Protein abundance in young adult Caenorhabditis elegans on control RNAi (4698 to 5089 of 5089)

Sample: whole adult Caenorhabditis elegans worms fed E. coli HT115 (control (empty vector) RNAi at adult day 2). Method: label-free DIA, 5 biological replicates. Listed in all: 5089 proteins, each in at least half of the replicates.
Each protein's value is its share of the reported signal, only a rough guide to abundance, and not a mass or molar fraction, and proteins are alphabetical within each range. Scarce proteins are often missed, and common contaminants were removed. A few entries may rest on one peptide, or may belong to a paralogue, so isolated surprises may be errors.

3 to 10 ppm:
gene	accession	description
aat-4	Q7YXH5	Amino Acid Transporter
abhd-12	Q965S2	ABHydrolase Domain containing homolog
acdh-8	Q21243	Acyl CoA DeHydrogenase
acl-12	Q11087	Putative 1-acyl-sn-glycerol-3-phosphate acyltransferase acl-12
afmd-2	O62460	Alpha/beta hydrolase fold-3 domain-containing protein
akt-2	Q9XTG7	Serine/threonine-protein kinase akt-2
ari-1.1	O01965	E3 ubiquitin-protein ligase ari-1.1
asd-2	G5EFF1	RNA-binding protein asd-2
aspm-1	O17666	Calponin-homology (CH) domain-containing protein
B0310.1	Q10937	Uncharacterized protein B0310.1
B0511.7	O61817	FHA domain-containing protein
brc-2	G5EG86	DNA repair protein brc-2
btb-9	O16746	BTB (Broad/complex/Tramtrack/Bric a brac) domain protein
C01B10.10	Q17542	Carboxylesterase type B domain-containing protein
C03A3.2	Q17598	Transmembrane protein 104 homolog
C03B1.14	Q95QY5	CHANNEL_COLICIN domain-containing protein
C15B12.1	Q18006	Putative sarcosine oxidase
C18H7.11	Q4R118	CUB_2 domain-containing protein
C24H12.5	A0A0K3ARI1	Downstream Neighbor of SoN homolog
C25H3.11	Q9BIA3	Uncharacterized protein
C27B7.2	Q18242	Phospholipid scramblase
C27H5.2	H2KZ24	TAR DNA-binding protein 43 N-terminal domain-containing protein
C30F12.2	Q95YE1	ATPase N2B
C32E8.5	P91125	FHA domain-containing protein
C33G8.4	Q18399	Inhibitor_I29 domain-containing protein
C35A5.6	Q18474	Uncharacterized protein C35A5.6
C35B1.4	O45058	Secreted protein
C41G11.1	Q3Y403	Calcineurin-like phosphoesterase domain-containing protein
C44E12.1	Q18621	Peptidase M20 dimerisation domain-containing protein
C45G9.2	Q09504	Uncharacterized tRNA-dihydrouridine synthase-like protein C45G9.2
C46E1.3	Q7YTQ6	IRG-type G domain-containing protein
C49C3.9	Q9XUF6	CUB_2 domain-containing protein
C53B7.2	Q18805	TIL domain-containing protein
C54G4.9	Q18854	RAP domain-containing protein
C56A3.6	D9N139	EF-hand domain-containing protein
cdc-6	P91155	Cell Division Cycle related
cec-4	Q19972	Chromo domain-containing protein cec-4
ced-12	Q8STE5	Cell death abnormality protein 12
ced-5	G5EEN3	CED-5
ceh-38	Q19720	Homeobox protein ceh-38
ceh-92	Q95Q08	C. Elegans Homeobox
CELE_D1007.8	Q9TXQ8	Nucleic acid-binding, OB-fold protein
CELE_D2023.6	O17735	ABC1 atypical kinase-like domain-containing protein
CELE_D2045.8	Q18986	BTB domain-containing protein
CELE_D2063.1	Q9UAT1	alcohol dehydrogenase
CELE_E02H4.7	B3GWB3	CUB_2 domain-containing protein
CELE_F02C12.1	Q19107	ZZ-type domain-containing protein
CELE_F02E9.7	O01320	Tartrate-resistant acid phosphatase type 5
CELE_F09F7.5	H2KZJ0	CRIB domain-containing protein
CELE_F10C1.9	A0A078BPH9	Lamin
CELE_F10G8.9	Q6A1T5	beta-ketoacyl-[acyl-carrier-protein] synthase I
CELE_F13C5.2	O76561	Bromo domain-containing protein
CELE_F13E6.5	Q19403	Phosphatidic acid phosphatase type 2/haloperoxidase domain-containing protein
CELE_F14H3.6	O45367	Non-structural maintenance of chromosomes element 4
CELE_F16H6.10	G5ECG9	FTH domain-containing protein
CELE_F20D12.2	Q19643	PCI domain-containing protein
CELE_F22E12.1	G5ED57	BPTI/Kunitz inhibitor domain-containing protein
CELE_F22G12.5	A0A0K3AR51	PH domain-containing protein
CELE_F23F1.7	O17070	Saposin B-type domain-containing protein
CELE_F25B4.7	P91270	ADP/ATP translocase
CELE_F25H8.2	Q19788	H/ACA ribonucleoprotein complex non-core subunit NAF1
CELE_F30A10.14	A5Z2U9	Saposin B-type domain-containing protein
CELE_F31D5.2	Q19932	UNC93-like protein MFSD11
CELE_F31E8.4	Q19936	Copper transport protein
CELE_F35F10.19	O76679	T20D4.11-like domain-containing protein
CELE_F39C12.1	O61201	GATOR2 complex protein MIO zinc-ribbon like domain-containing protein
CELE_F40F8.4	Q20226	Fatty-acid and retinol-binding protein 1
CELE_F40G9.5	C0Z1Y6	Uncharacterized protein
CELE_F42A9.8	Q20317	CBFD_NFYB_HMF domain-containing protein
CELE_F47G3.4	G4S7A1	TIL domain-containing protein
CELE_F49E8.7	H2KZY3	BACK domain-containing protein
CELE_F53C11.4	E5QCH3	SH2 domain-containing protein
CELE_F57B10.5	O44738	GOLD domain-containing protein
CELE_F57G8.7	Q9XU92	Conserved domain protein
CELE_H28G03.2	H2L0D2	WW domain-binding protein 11
CELE_K08B12.3	O01581	Haloacid dehalogenase-like hydrolase domain-containing protein 2
CELE_K08D12.3	Q966I7	CCHC-type domain-containing protein
CELE_K08F4.1	Q21350	AAA+ ATPase domain-containing protein
CELE_K12D12.5	G5ED63	RNase H domain-containing protein
CELE_M106.7	Q0G841	DNA-directed RNA polymerase III subunit RPC9
CELE_M116.5	Q965L0	Calponin homology domain-containing protein
CELE_M60.4	Q7Z2A6	MARVEL domain-containing protein
CELE_M70.4	Q688B0	ILEI/PANDER domain-containing protein
CELE_M79.2	G5EE59	Phospholipid/glycerol acyltransferase domain-containing protein
CELE_R02D3.3	O44499	BSD domain-containing protein
CELE_R02D3.4	O44500	Protein asunder
CELE_R02F11.4	O16366	Dynein axonemal light chain 1
CELE_R05D11.5	Q21737	Transmembrane protein 208
CELE_R06A4.2	O62329	Double-strand telomeric DNA-binding proteins 1
CELE_T03D8.6	B5BM47	Gamma-glutamyltranspeptidase 1
CELE_T07A9.10	O44412	Syntaxin-binding protein 1
CELE_T14B4.1	Q22484	tRNA/rRNA methyltransferase SpoU type domain-containing protein
CELE_T19A6.1	G5EBW4	PQ-loop repeat-containing protein 1
CELE_T19B4.5	P91453	Uncharacterized protein
CELE_T22F3.2	H2L010	Ubiquitin carboxyl-terminal hydrolase 36
CELE_T23G11.1	Q9XVI1	Transmembrane protein
CELE_T24B8.4	Q22715	WH2 domain-containing protein
CELE_T25G3.1	Q22790	DUF4604 domain-containing protein
CELE_T27E7.1	O45855	Secreted protein
CELE_T28B4.1	H2KZV2	F-box domain-containing protein
CELE_W03D8.8	O45003	BAAT/acyl-CoA thioester hydrolase protein
CELE_W03F11.1	O01780	Chitin-binding type-2 domain-containing protein
CELE_W04D2.6	G5EE97	RRM domain-containing protein
CELE_W06E11.1	Q23206	RNB domain-containing protein
CELE_W08E3.2	G5EDE4	Protein CASC3
CELE_Y105E8B.9	Q95Q32	Beta-glucuronidase
CELE_Y106G6D.7	Q9U304	RRM domain-containing protein
CELE_Y14H12B.2	Q9TYP8	SPK domain-containing protein
CELE_Y32H12A.7	Q9N534	ABC1 atypical kinase-like domain-containing protein
CELE_Y34D9A.7	Q9N457	PSP proline-rich domain-containing protein
CELE_Y38E10A.17	Q9NAJ4	DUF3945 domain-containing protein
CELE_Y39E4B.10	Q9U2K2	Uncharacterized protein
CELE_Y39F10B.1	B2FD95	FIP-RBD domain-containing protein
CELE_Y40H7A.10	Q9XWA4	Cathepsin L-like proteinase
CELE_Y49A10A.2	Q0KHC1	Uncharacterized protein
CELE_Y49E10.29	A3FPL3	Prion-like-(Q/N-rich)-domain-bearing protein
CELE_Y53F4B.3	Q9NAC5	Transcription factor CBF/NF-Y/archaeal histone domain-containing protein
CELE_Y53G8B.2	Q9N4S3	Acyltransferase
CELE_Y54G2A.75	L8E6I4	Thioredoxin-like protein
CELE_Y55F3AM.9	Q9N370	Ubiquitin carboxyl-terminal hydrolase
CELE_Y62E10A.20	Q2HQK3	Tim44-like domain-containing protein
CELE_Y6D1A.1	Q9U1S8	Ribonuclease H
CELE_Y71G12B.25	Q95XM8	Major facilitator superfamily (MFS) profile domain-containing protein
CELE_Y71H2B.4	Q9N4F0	Lipoprotein
CELE_Y95D11A.1	Q9U1P7	Large ribosomal subunit protein mL52
CELE_ZK1193.2	Q23409	Uncharacterized protein
chd-1	O17909	Chromodomain and Helicase Domain protein
chd-7	O61845	Chromodomain and Helicase Domain protein
che-10	Q09EF7	Rootletin
cht-1	Q11174	Probable endochitinase
clec-57	Q19229	C-type LECtin
col-103	O45114	COLlagen
cpsf-2	O17403	Probable cleavage and polyadenylation specificity factor subunit 2
cst-1	Q9NB31	Serine/threonine-protein kinase cst-1
cul-5	Q23639	Cullin-5
cup-5	D7UU24	Polycystin cation channel PKD1/PKD2 domain-containing protein
cwf-19L2	Q10946	CWF19-like protein 2 homolog
cyk-4	Q9XUS9	CYtoKinesis defect
cyp-25a1	Q27477	CYtochrome P450 family
cyp-25a3	Q1HB05	CYtochrome P450 family
cyp-33c8	O02641	CYtochrome P450 family
dhs-26	Q23612	DeHydrogenases, Short chain
dhs-4	O18030	DeHydrogenases, Short chain
dic-1	B7WN63	DICE1 (Deleted In Cancer) homolog
die-1	A0A131MCL4	Dorsal Intercalation and Elongation defect
dnc-6	Q9N3F1	Dynactin subunit 6
dnj-27	Q9XWE1	DNaJ domain (Prokaryotic heat shock protein)
dpy-26	G5EGE9	Condensin complex subunit dpy-26
dve-1	Q86MI0	Homeobox protein dve-1
dys-1	Q9TW65	Dystrophin-1
eat-16	O17589	Regulator of G-protein signaling 7
eat-17	S6F527	Rab GTPase-activating protein eat-17
ect-2	Q22590	ECT2 (Mammalian Rho GEF) homolog
efl-1	G5EF11	E2F-like (Mammalian transcription factor)
egg-3	Q20402	Protein tyrosine phosphatase-like protein egg-3
egl-27	A0A0K3AQW8	Uncharacterized protein
emb-27	G5EG38	Cell division cycle protein 16 homolog
epg-2	Q95XR4	Ectopic P granules protein 2
etr-1	A0A0K3AUP0	ELAV-Type RNA binding-protein family
evl-20	Q19705	ADP-ribosylation factor-like protein 2
fbxa-14	Q9GR36	F-box A protein
fcd-2	Q9U2H4	FANCD2 (Fanconi's anemia defect) ortholog
fem-1	P17221	Sex-determining protein fem-1
fndc-1	Q22252	FUN14 domain-containing protein fndc-1
frl-1	Q9BL72	FRL (Formin Related gene in Leukocytes) homolog
gfi-2	P90902	GEI-4 (Four) Interacting protein
gip-1	O61208	Gamma-tubulin Interacting Protein
git-1	Q19467	GIT1 (Mammalian G protein-coupled receptor kinase InTeractor 1) homolog
gkow-1	Q21924	G-patch domain and KOW motifs-containing protein homolog 1
gld-3	Q95ZK7	Defective in germ line development protein 3
gln-2	P34497	Probable glutamine synthetase
glo-3	G5EBW0	GLO-3
gpr-2/gpr-1	Q03569	G-protein regulator 2
hcp-6	Q95Y84	Condensin-2 complex subunit hcp-6
hex-3	G5EDG9	HEXosaminidase
hlh-30	H2KZZ2	Helix-loop-helix protein 30
hpl-1	G5EET5	Chromobox protein homolog hpl-1
hyl-2	Q7Z139	Ceramide synthase hyl-2
ikke-1	P32742	Inhibitor of nuclear factor kappa-B kinase epsilon subunit homolog 1
irg-1	O16327	Protein irg-1
jac-1	Q9U308	Juxtamembrane domain-associated catenin
kbp-5	O44956	KNL (Kinetochore null) Binding Protein
kin-18	P46549	Serine/threonine-protein kinase SULU
kle-2	P34341	Condensin-2 complex subunit kle-2
lin-9	P30630	Protein lin-9
lipl-7	O17766	Lipase
lips-15	Q9NAK4	LIPaSe related
lsy-22	A7LPI4	STI1 domain-containing protein
madd-3	G5EDB2	Probable dual specificity protein kinase madd-3
magi-1	C1P633	MAGI (Membrane Associated Guanylate kinase Inverted) homolog
mat-1	Q9N593	Cell division cycle protein 27 homolog
mbd-2	G5ECR1	Methyl-CpG BinDing protein
mdf-2	Q9NGT3	MAD (Yeast Mitosis arrest DeFicient) related
mdt-8	Q9U1W2	Mediator of RNA polymerase II transcription subunit 8
mei-2	O44740	Meiotic spindle formation protein 2
memo-1	Q22915	Protein memo-1 homolog
mep-1	Q21502	MOG interacting and ectopic P-granules protein 1
miz-1	A0A061AE46	MIZ-type zinc finger putative transcription factor
mlt-8	O02106	Uncharacterized protein
mnat-1	O17245	MNAT (Menage a trois) TFIIH subunit
mnp-1	P46557	Matrix non-peptidase homolog 1
mut-14	Q17978	MUTator
mut-7	P34607	Exonuclease mut-7
nas-9	P91137	Zinc metalloproteinase nas-9
nhr-8	Q9XYB7	Nuclear hormone receptor family member nhr-8
nrde-1	Q17968	Dynein regulatory complex subunit 7
nrde-2	G5EG51	Nuclear exosome regulator NRDE2
nrde-3	Q21691	Nuclear RNAi defective-3 protein
nsun-5	Q9NAA7	26S rRNA (cytosine-C(5))-methyltransferase nsun-5
nsy-1	Q21029	Mitogen-activated protein kinase kinase kinase nsy-1
oac-59	A3QMB6	O-ACyltransferase homolog
ogt-1	O18158	UDP-N-acetylglucosamine--peptide N-acetylglucosaminyltransferase
orc-1	Q9XX17	ORC (Origin Recognition Complex) subunit
papl-1	F5GUC7	Purple acid phosphatase
paxt-1	Q21738	Partner of xrn-2 protein 1
pcs-1	A5JYS0	Glutathione gamma-glutamylcysteinyltransferase
pelo-1	P50444	Protein pelota homolog
phm-2	O62203	Pharyngeal muscle protein 2
pid-2	Q9N3P1	Protein pid-2
pisy-1	Q9U2G1	PhosphatidylInositol SYnthase
pmk-3	O44514	Mitogen-activated protein kinase pmk-3
pqn-31	H2KY72	Prion-like-(Q/N-rich)-domain-bearing protein
pqn-41	C7IVR4	Polyglutamine-repeat protein pqn-41
PRL-1	G5EG43	Putative prenylated protein tyrosine phosphatase
prp-40	P34600	WW domain-containing protein ZK1098.1
prx-12	Q19189	Peroxisome assembly protein 12
R11F4.1	Q21944	Probable glycerol kinase
rde-2	Q19672	SH2 domain-containing protein
reps-1	Q8MYM6	REPS (RalBP1-associated Eps domain-containing protein) homolog
rnh-1.0	Q21024	ribonuclease H
rnh-2	Q9U6P6	Ribonuclease H2 subunit A
rsr-1	O62185	SR protein related
samp-1	Q22747	Transmembrane protein 201 homolog
sax-2	Q5DX48	Sensory AXon guidance
scav-4	Q19344	SCAVenger receptor (CD36 family) related
scrm-4	O62149	SCRaMblase (Phospholipid scramblase)
sdpn-1	Q09989	SynDaPiN (Synaptic dynamin binding protein) homolog
sek-3	Q23326	SAPK/ERK kinase
sgn-1	Q19185	SarcoGlycaN
sig-7	G5EEW6	Peptidyl-prolyl cis-trans isomerase sig-7
sir-2.1	Q21921	NAD-dependent protein deacetylase sir-2.1
smg-6	Q9BL68	Suppressor with Morphological effect on Genitalia
smu-2	Q9N4U5	Smu-2 suppressor of mec-8 and unc-52 protein
spdl-1	Q17695	Spindly-like protein spdl-1
sql-1	D0Z5P0	Suppressor of gpa-3QL dye-filling defect
sqst-1	Q22436	SeQueSTosome related
sqv-5	Q7Z1Z1	Chondroitin sulfate synthase sqv-5
sta-1	Q9NAD6	Signal transducer and activator of transcription 1
such-1	Q95Q00	Suppressor of spindle checkpoint defect 1
swd-2.2	Q18403	Set1 WD40 repeat protein homolog
swsn-7	Q09441	SWI/SNF chromatin remodeling complex subunit swsn-7
swt-7	O44620	SWEET sugar transporter family
syf-2	Q09385	Pre-mRNA-splicing factor syf-2
taf-13	Q17957	TAF (TBP-associated transcription factor) family
tag-123	O17388	Transmembrane 9 superfamily member
tes-1	Q17525	TEStin (Human testis-derived transcript) homolog
tftc-1	U4PBT1	Transcription Factor ThreeC subunit (GTF3C homolog)
tftc-3	Q95PV7	Transcription Factor ThreeC subunit (GTF3C homolog)
tif-1A	P48322	RNA polymerase I-specific transcription initiation factor tif-1A
tofu-1	O17608	Schlafen-like protein 1
tomm-7	P34660	Mitochondrial import receptor subunit TOM7 homolog
trpp-12	Q5WRR4	TRansport Protein Particle
trpp-5	Q9NA81	TRansport Protein Particle
ttr-3	P34499	Transthyretin-like protein 3
unc-16	P34609	JNK-interacting protein
unc-51	Q23023	Serine/threonine-protein kinase unc-51
usp-50	G5EBW2	Ubiquitin Specific Protease
vnut-1	O45678	Vesicular NUcleotide Transporte
vps-11	Q09600	Vacuolar protein sorting-associated protein 11 homolog
vps-15	Q23669	Related to yeast Vacuolar Protein Sorting factor
Y37E11AM.3	Q8WTM5	Uncharacterized protein
Y43B11AR.3	Q9N3X3	TruB_N domain-containing protein
Y54F10AR.2	Q9N3C2	Mitochondrial genome maintenance exonuclease 1
ZC373.5	Q23261	Probable methylthioribulose-1-phosphate dehydratase
zfp-1	P34447	Zinc finger protein zfp-1
ZK1307.3/ZK1307.4	Q09361	Uncharacterized protein ZK1307.3
ZK512.8	P34646	Uncharacterized protein ZK512.8
ZK643.5	P30651	Uncharacterized protein ZK643.5
znfx-1	E9P860	NFX1-type zinc finger-containing protein 1 homolog

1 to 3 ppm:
gene	accession	protein_name
aat-1	Q19834	Amino Acid Transporter
aqp-8	Q7Z137	AQuaPorin or aquaglyceroporin related
asd-1	G5EEW7	RNA-binding protein ASD-1
B0507.10	Q95Q93	Protein containing ALS2cr12 (ALS2CR12) signature
bam-2	G5ECL4	Neurexin-related protein bam-2
bir-1	G5EFA2	Chromosomal passenger complex protein bir-1
blos-7	Q9TYN4	BLOC (Biogenesis of Lysosome-related Organelles Complex) and n
btb-14	Q9XWH8	BTB/POZ domain-containing protein Y57A10B.3
C01F1.6	Q17555	Ankyrin repeat domain-containing protein
C05D12.2	Q17657	EGF-like domain-containing protein
C07E3.3	K8FDZ1	SH2 domain-containing protein
C15B12.8	Q8WSW2	sarcosine oxidasee (formaldehyde-forming)
C16A11.2	H2KYD0	CCDC93 N-terminal domain-containing protein
C27A12.6	O01963	RBR-type E3 ubiquitin transferase
C27B7.7	Q18245	Ig-like and fibronectin type-III domain-containing protein C27B7.7
C27D8.4	Q93291	NAD-dependent epimerase/dehydratase domain-containing protein
C46A5.6	Q18650	Uncharacterized protein
C50F4.8	Q18743	CPG4 domain-containing protein
C56C10.10	Q18888	AIP/AIPL N-terminal FKBP-type PPIase domain-containing protein
cdk-11.1	Q09437	Cyclin-dependent kinase 11.1
ced-9	P41958	Apoptosis regulator ced-9
ceeh-1	G5EBI4	Epoxide hydrolase 1
CELE_D2030.11	Q8MQ89	Centromere/kinetochore protein zw10 homolog
CELE_F09A5.4	G5ECT9	Mps one binder kinase activator-like 2
CELE_F10G7.10	Q1W0R5	Uncharacterized protein
CELE_F11E6.7	Q9XVR0	CID domain-containing protein
CELE_F15B10.3	O44167	BTB domain-containing protein
CELE_F31F6.1	Q19942	Protein kinase domain-containing protein
CELE_F47G3.3	Q9GYN8	KIF-binding protein
CELE_F52D2.7	Q9TXM6	Uncharacterized protein
CELE_F52H2.5	O17396	Peptidase_M10 domain-containing protein
CELE_K03D3.2	O45640	TransThyretin-Related family domain
CELE_M7.8	Q21589	aralkylamine N-acetyltransferase
CELE_R07B7.8	Q21799	Lipase_GDSL domain-containing protein
CELE_T20D4.11	P91464	T20D4.11-like domain-containing protein
CELE_T22C1.4	Q22664	Ctf8
CELE_T26A5.2	H2KYG8	ANK_REP_REGION domain-containing protein
CELE_T27F6.7	O45871	Uncharacterized protein
CELE_Y32B12B.2	Q9XX35	F-box domain-containing protein
CELE_Y41E3.11	B9WRU1	B30.2/SPRY domain-containing protein
CELE_Y43F4B.10	Q8MPP5	Nucleus
CELE_Y45F10A.7	D3NQ95	DUF547 domain-containing protein
CELE_Y45G5AM.3	Q9GUI8	FBA_2 domain-containing protein
CELE_Y48E1B.2	O18196	G domain-containing protein
CELE_Y51H1A.2	K8ESM7	RUN domain-containing protein
CELE_Y6B3B.4	G5EGE8	S phase cyclin A-associated protein in the endoplasmic reticulum N-terminal domain-containing protein
CELE_Y71F9AR.4	A4UZ35	BON domain-containing protein
CELE_Y71H2B.1	Q9N4E7	ACB domain-containing protein
CELE_Y9C12A.1	Q9N4P4	Tumor protein p53-inducible protein 11
CELE_ZK1248.19	Q7JPD8	Beta-catenin-interacting ICAT domain-containing protein
CELE_ZK354.2	H2KZZ9	Protein kinase domain-containing protein
CELE_ZK896.4	Q9XUA9	CUB-like domain-containing protein
chd-3	Q22516	Chromodomain-helicase-DNA-binding protein 3 homolog
ckb-1	P46558	Choline kinase B1
cnt-1	Q9XXH8	Arf-GAP with ANK repeat and PH domain-containing protein cnt-1
cul-6	Q21346	Cullin-6
cyb-2.2	Q9BLB5	CYclin B
cyn-8	P52016	Peptidyl-prolyl cis-trans isomerase 8
F10D7.3	Q19297	Uncharacterized monothiol glutaredoxin F10D7.3
F44E2.6	P34436	Probable methionine-R-sulfoxide reductase B
flap-1	H2KZX2	FLi1-Associated Protein homolog
frm-2	H2KZV9	FERM domain (Protein4.1-ezrin-radixin-moesin) family
frm-4	H2KYZ6	FERM domain (Protein4.1-ezrin-radixin-moesin) family
glp-1	P13508	Protein glp-1
gly-10	O45947	Putative polypeptide N-acetylgalactosaminyltransferase 10
gpcp-1	Q21407	Putative glycerophosphocholine phosphodiesterase GPCPD1 homolog 1
gst-16	Q93698	Glutathione S-Transferase
hpo-32	P91017	Remorin_C domain-containing protein
hrg-1	Q21642	Heme transporter hrg-1
inx-9	Q23594	Innexin
ipla-2	Q20500	Intracellular phospholipase A2
lem-4	H2KZB2	Ankyrin repeat and LEM domain-containing protein 2 homolog
lin-26	Q27355	Transcription factor lin-26
lin-28	P92186	Protein lin-28
mdt-22	Q23679	Mediator of RNA polymerase II transcription subunit 22
mrrf-1	P91478	Ribosome-recycling factor, mitochondrial
mtk-1	O01837	MTK1/MEKK4 homolog
nlp-8	Q93409	Neuropeptide-like protein nlp-8
nspd-5	G5EES8	Nematode Specific Peptide family, group D
pde-2	P30645	Probable 3',5'-cyclic phosphodiesterase pde-2
pdk-1	Q9Y1J3	3-phosphoinositide-dependent protein kinase 1
rbg-3	Q17491	RaB GAP related
rilp-1	G5EDL7	RILP (Rab7-Interacting Lysosomal Protein) homolog
rnf-121	Q09251	E3 ubiquitin ligase rnf-121
rpoa-12	O17587	DNA-directed RNA polymerase subunit
scrm-1	G3MU68	SCRaMblase (Phospholipid scramblase)
spd-2	P91870	Spindle-defective protein 2
stip-1	Q17784	Septin and tuftelin-interacting protein 1 homolog
sumv-2	Q22992	Protein sumv-2
tim-1	G5EDN3	Protein timeless homolog
toe-2	H2KZH5	Target of ERK kinase mpk-1
ttr-53	Q22500	TransThyretin-Related family domain
ugt-8	Q9TXZ4	UDP-GlucuronosylTransferase
xnp-1	Q9U7E0	Transcriptional regulator ATRX homolog
Y39A1A.21	Q9XX11	ATP synthase subunit C lysine N-methyltransferase
Y43B11AR.1	Q9N3X4	MS Related Protein
ZK637.14	P30631	Uncharacterized RING finger protein ZK637.14

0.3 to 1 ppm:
gene_name	protein_id	protein
C56G2.3	Q09287	Uncharacterized protein C56G2.3
CELE_F16F9.3	A8WFM7	EF-hand domain-containing protein
CELE_F25E5.8	H2KYV5	S39A8 protein
CELE_F38A5.22	V6CLT2	TransThyretin-Related family domain
CELE_F47B10.5	Q20505	Uncharacterized protein
CELE_K01F9.2	Q7YTL1	Uncharacterized protein
CELE_K10C3.4	O45665	Transmembrane protein 98
CELE_R13A5.9	Q95Y88	Major facilitator superfamily associated domain-containing protein
CELE_Y48E1C.4	Q8I0Z3	SnoaL-like domain-containing protein
cnep-1	Q20432	CTD nuclear envelope phosphatase 1 homolog
dxbp-1	Q9XWF2	Downstream of XBP-1
hrg-2	G5EGC7	Cadmium-inducible lysosomal protein CDR-5
pde-12	O18005	PhosphoDiEsterase
rga-4	A0A0K3AW57	Rho GTPase Activating protein
TFIIE-beta	G5EG47	Transcription initiation factor IIE subunit beta
vhl-1	Q19213	von Hippel-Lindau tumor suppressor homolog